Metabolite changes in P. falciparum-infected red blood cells after 3 h of dihydroartemisinin

Cultures of human red blood cells carrying ring-stage Plasmodium falciparum 3D7 were exposed to 300 nM dihydroartemisinin (DHA) or to DMSO vehicle for 3 hours, then extracted whole for polar metabolites. DHA is the active metabolite of the artemisinin drugs. Its endoperoxide bridge is activated by haem iron released when the parasite digests host haemoglobin in its food vacuole.

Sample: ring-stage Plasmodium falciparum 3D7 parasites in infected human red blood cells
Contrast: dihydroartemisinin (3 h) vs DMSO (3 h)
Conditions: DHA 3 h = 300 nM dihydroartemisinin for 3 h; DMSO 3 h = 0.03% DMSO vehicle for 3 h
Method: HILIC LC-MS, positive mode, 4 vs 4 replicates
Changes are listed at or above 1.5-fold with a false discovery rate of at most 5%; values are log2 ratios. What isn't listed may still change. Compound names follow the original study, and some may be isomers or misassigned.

Of 370 compounds tested, none was higher and 1 lower in “DHA 3 h” than in “DMSO 3 h”.

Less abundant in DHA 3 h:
metabolite,log2 fold change,consistent replicates
Ala-Pro,-2.1,4/4

A clear change is a loss of the dipeptide Ala-Pro, a likely short product of haemoglobin breakdown by the parasite's vacuolar proteases. Dipeptides were assigned by accurate mass, so sequence isomers such as Pro-Ala cannot be told apart. Because most cells in the culture are host red blood cells, parasite-derived metabolites are diluted by host material.